# Oryza sativa Os01g0338000, Os01g0338000 protein

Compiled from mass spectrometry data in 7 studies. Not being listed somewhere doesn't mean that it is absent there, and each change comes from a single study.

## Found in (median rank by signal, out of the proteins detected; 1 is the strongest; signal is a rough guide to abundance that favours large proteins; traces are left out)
• shoot (Oryza sativa with Rhizoctonia solani) — rank 1000 of 4300 (1 study)
• shoot — rank 1000 of 4300 (1 study)
• cultured cells — rank 1000 of 1900 (1 study)
• seedling — rank 1600 of 4200 (1 study)
• leaf — rank 2600 of 7500 (3 studies, 1300 to 3900)
• seed — rank 3500 of 6000 (1 study)

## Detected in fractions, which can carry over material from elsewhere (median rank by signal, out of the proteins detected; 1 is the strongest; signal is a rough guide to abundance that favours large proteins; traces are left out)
• etiolated seedling, plasma membrane — rank 200 of 1500 (1 study)
• leaf sheath, plasma membrane — rank 270 of 1900 (1 study)
• leaf, plasma membrane — rank 300 of 2000 (1 study)
• shoot, extracellular vesicles — rank 840 of 3900 (1 study)
• shoot, extracellular vesicles (Oryza sativa with Rhizoctonia solani) — rank 900 of 3300 (1 study)